== Striatin 3 (STRN3), Gallus gallus [A0A1D5PSR0] ==

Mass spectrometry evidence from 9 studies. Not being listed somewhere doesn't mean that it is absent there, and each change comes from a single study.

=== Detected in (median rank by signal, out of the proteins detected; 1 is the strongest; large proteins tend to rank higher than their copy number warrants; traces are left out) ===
• bursa of Fabricius (Gallus gallus with Reticuloendotheliosis virus)  no. 1100 of 5600 (1 study)
• liver  no. 1500 of 5300 (1 study)
• brain  no. 1600 of 6300 (1 study)
• skeletal muscle  no. 700 of 1000 (1 study)
• chondrogenic micromass culture  no. 1800 of 5900 (1 study)
• DT40 cells  no. 1600 of 5100 (2 studies, 1400 to 1800)
• midbrain  no. 2000 of 5800 (1 study)
• embryonic fibroblasts  no. 1400 of 2300 (1 study)

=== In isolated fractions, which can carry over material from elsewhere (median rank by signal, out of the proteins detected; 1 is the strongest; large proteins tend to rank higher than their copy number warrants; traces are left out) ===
• DT40 cells, chromatin  no. 1100 of 4200 (1 study)

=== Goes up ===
• day 15 vs day 1 of chondrogenic culture [chondrogenic micromass cultures from chicken embryonic limb bud chondroprogenitor cells]: 1.6× (n=3)
• day 6 vs day 1 of chondrogenic culture [chondrogenic micromass cultures from chicken embryonic limb bud chondroprogenitor cells]: 1.6× (n=3)

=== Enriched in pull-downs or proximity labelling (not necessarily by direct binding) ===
• anti-GFP pull-down of PCM1-GFP vs IgG control pull-down [pull-downs of centriolar satellites from sucrose gradient fractions of chicken DT40 cells expressing PCM1-GFP]: quantified only in anti-GFP PCM1 (n=5)